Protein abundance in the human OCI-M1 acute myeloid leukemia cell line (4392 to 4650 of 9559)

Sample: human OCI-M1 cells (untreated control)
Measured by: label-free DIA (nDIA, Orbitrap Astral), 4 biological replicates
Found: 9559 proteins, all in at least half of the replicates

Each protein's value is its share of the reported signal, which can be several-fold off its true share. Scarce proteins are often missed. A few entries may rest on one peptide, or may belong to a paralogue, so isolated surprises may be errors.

Rank	Gene	Share (ppm)	Found in
4392	ABCB4	24	4/4
4393	CNPY3	24	4/4
4394	OTUD4	24	4/4
4395	ZZEF1	24	4/4
4396	SCML2	24	4/4
4397	NSMAF	23	4/4
4398	NUP42	23	4/4
4399	IFIT3	23	4/4
4400	RSL24D1	23	4/4
4401	GAK	23	4/4
4402	GTF2H2	23	4/4
4403	ACP2	23	4/4
4404	CHEK2	23	4/4
4405	UQCR11	23	4/4
4406	NPC2	23	4/4
4407	P3H3	23	4/4
4408	SYNE3	23	4/4
4409	TEFM	23	4/4
4410	FPGS	23	4/4
4411	MAPKAPK3	23	4/4
4412	ZFP91	23	4/4
4413	NFE2	23	4/4
4414	NUCKS1	23	4/4
4415	NSMCE3	23	4/4
4416	TSC2	23	4/4
4417	LDLR	23	4/4
4418	SORT1	23	4/4
4419	TBC1D1	23	4/4
4420	MED22	23	4/4
4421	PGK2	23	4/4
4422	CMIP	23	4/4
4423	SATB2	23	4/4
4424	DTNBP1	23	4/4
4425	UBE2Q2	23	4/4
4426	ACAD8	23	4/4
4427	NAA35	23	4/4
4428	TAF10	23	4/4
4429	XPC	23	4/4
4430	IGFBP4	23	4/4
4431	UBE2Z	23	4/4
4432	ARL6IP1	23	4/4
4433	FBXL18	23	4/4
4434	TIMP1	23	4/4
4435	ZFPL1	23	4/4
4436	SLC5A6	23	4/4
4437	MED25	23	4/4
4438	MMAA	23	4/4
4439	SH3KBP1	23	4/4
4440	ECE1	23	4/4
4441	FNTB	23	4/4
4442	SLC39A3	23	4/4
4443	THOC7	23	4/4
4444	CENPB	23	4/4
4445	DLGAP5	23	4/4
4446	PDK3	23	4/4
4447	ENDOG	23	4/4
4448	QSOX1	23	4/4
4449	KDM5C	23	4/4
4450	CD84	23	4/4
4451	FUT8	23	4/4
4452	NCAPD3	23	4/4
4453	CD74	23	4/4
4454	ARIH1	23	4/4
4455	DECR2	23	4/4
4456	QRSL1	23	4/4
4457	BCL2	23	4/4
4458	PLPP6	23	4/4
4459	MTMR2	23	4/4
4460	DIP2A	23	4/4
4461	SLF1	23	4/4
4462	BAG1	23	4/4
4463	STX10	23	4/4
4464	NFYA	23	4/4
4465	FHIT	23	4/4
4466	INTS10	23	4/4
4467	MCM3AP	23	4/4
4468	STRBP	23	4/4
4469	TARBP2	23	4/4
4470	KIF20B	23	4/4
4471	SPATC1L	23	4/4
4472	KIAA2013	23	4/4
4473	ZWINT	23	4/4
4474	SSR3	23	4/4
4475	PLEKHM2	23	4/4
4476	DOCK7	23	4/4
4477	HIRA	23	4/4
4478	TAF2	23	4/4
4479	AKT1	23	4/4
4480	SNX29	23	4/4
4481	TMEM123	23	4/4
4482	KCTD15	23	4/4
4483	MINDY3	23	4/4
4484	AP3S1	23	4/4
4485	SLC43A3	23	4/4
4486	SMG8	23	4/4
4487	PHKB	23	4/4
4488	GYG1	23	4/4
4489	STX17	23	4/4
4490	MOB1A	23	4/4
4491	GGCX	23	4/4
4492	TENT2	23	4/4
4493	PPP4R2	23	4/4
4494	DAG1	23	4/4
4495	PEX5	23	4/4
4496	MT-ND5	23	4/4
4497	YPEL5	22	4/4
4498	MOB4	22	4/4
4499	STRN4	22	4/4
4500	RPL22L1	22	4/4
4501	LRCH4	22	4/4
4502	VPS13A	22	4/4
4503	TSEN54	22	4/4
4504	MFSD10	22	4/4
4505	VRK3	22	4/4
4506	PHF14	22	4/4
4507	USP28	22	4/4
4508	RHOB	22	4/4
4509	NEK7	22	4/4
4510	STAM2	22	4/4
4511	ZMYM2	22	4/4
4512	VRK2	22	4/4
4513	TSPYL5	22	4/4
4514	ZFAND2B	22	4/4
4515	PTRH1	22	4/4
4516	LPXN	22	4/4
4517	RBBP6	22	4/4
4518	OSBPL2	22	4/4
4519	XXYLT1	22	4/4
4520	PIP5K1A	22	4/4
4521	CDC26	22	4/4
4522	SELENON	22	4/4
4523	SAP30	22	4/4
4524	TDP1	22	4/4
4525	SPIRE2	22	4/4
4526	VPS37B	22	4/4
4527	BAK1	22	4/4
4528	KIF23	22	4/4
4529	SYNJ2	22	4/4
4530	UTRN	22	4/4
4531	L1RE1	22	3/4
4532	CLCN3	22	4/4
4533	PPP1R13B	22	4/4
4534	PIKFYVE	22	4/4
4535	MACO1	22	4/4
4536	LRRC14	22	4/4
4537	GP1BB	22	4/4
4538	MADD	22	4/4
4539	DOCK11	22	4/4
4540	BST2	22	4/4
4541	RASA2	22	4/4
4542	CDKN2C	22	4/4
4543	TDP2	22	4/4
4544	TSR3	22	4/4
4545	STX6	22	4/4
4546	MED11	22	4/4
4547	SCAF11	22	4/4
4548	INTS14	22	4/4
4549	HLCS	22	4/4
4550	CCDC137	22	4/4
4551	CTSH	22	4/4
4552	OTULIN	22	4/4
4553	MYO9A	22	4/4
4554	CEP43	22	4/4
4555	NEPRO	22	4/4
4556	LEPR	22	4/4
4557	FYB1	22	4/4
4558	MRM1	22	4/4
4559	AMMECR1	22	4/4
4560	DNAJB6	22	4/4
4561	POLR3F	22	4/4
4562	TRAPPC8	22	4/4
4563	STK4	22	4/4
4564	RPUSD2	22	4/4
4565	CYBA	22	4/4
4566	PPP6R2	22	4/4
4567	B3GAT3	22	4/4
4568	RETREG2	22	4/4
4569	MICU1	22	4/4
4570	TTC19	22	4/4
4571	DDX19B	22	4/4
4572	PLA2G15	22	4/4
4573	ADA	22	4/4
4574	DPH2	22	4/4
4575	PHAX	22	4/4
4576	GAN	22	4/4
4577	CTDSPL2	22	4/4
4578	CAV1	22	4/4
4579	CCDC90B	22	4/4
4580	MTO1	22	4/4
4581	SSNA1	22	4/4
4582	KIF1B	22	4/4
4583	TNFRSF10B	21	4/4
4584	NMNAT1	21	4/4
4585	KMT2A	21	4/4
4586	ARRB2	21	4/4
4587	CPD	21	4/4
4588	TOM1	21	4/4
4589	YTHDF1	21	4/4
4590	UBE2B	21	4/4
4591	TTC17	21	4/4
4592	KMT2B	21	4/4
4593	VARS2	21	4/4
4594	LPCAT1	21	4/4
4595	MRPS18C	21	4/4
4596	DEF6	21	4/4
4597	PCLAF	21	4/4
4598	SFT2D2	21	4/4
4599	CCNT1	21	4/4
4600	TRIM24	21	4/4
4601	TIMM10	21	4/4
4602	MLYCD	21	4/4
4603	FMNL2	21	4/4
4604	POLR3D	21	4/4
4605	VPS53	21	4/4
4606	PARG	21	4/4
4607	ERVK3-1	21	4/4
4608	GTF2H1	21	4/4
4609	SP100	21	4/4
4610	PIK3R2	21	4/4
4611	LAPTM5	21	4/4
4612	CHCHD1	21	4/4
4613	NCK2	21	4/4
4614	EMSY	21	4/4
4615	ELOVL1	21	4/4
4616	PARP2	21	4/4
4617	CCND1	21	4/4
4618	IFT74	21	4/4
4619	KNOP1	21	4/4
4620	TM9SF1	21	4/4
4621	FDX1	21	4/4
4622	CDC45	21	4/4
4623	APBA1	21	4/4
4624	ALG10	21	4/4
4625	TYW1	21	4/4
4626	MED30	21	4/4
4627	LMO7	21	4/4
4628	AGTRAP	21	4/4
4629	MBD2	21	4/4
4630	PTPN9	21	4/4
4631	MED16	21	4/4
4632	RAB23	21	4/4
4633	BORCS5	21	4/4
4634	IFRD2	21	4/4
4635	RAPGEF6	21	4/4
4636	ATP2A3	21	4/4
4637	HAUS4	21	4/4
4638	TMEM209	21	4/4
4639	ATAD2B	21	4/4
4640	FBN2	21	3/4
4641	CMPK2	21	4/4
4642	DYRK1A	21	4/4
4643	PCGF6	21	4/4
4644	VTI1A	21	4/4
4645	POP5	21	4/4
4646	NSD3	21	4/4
4647	STX4	21	4/4
4648	GHDC	21	4/4
4649	MTMR1	21	4/4
4650	ISCA1	21	4/4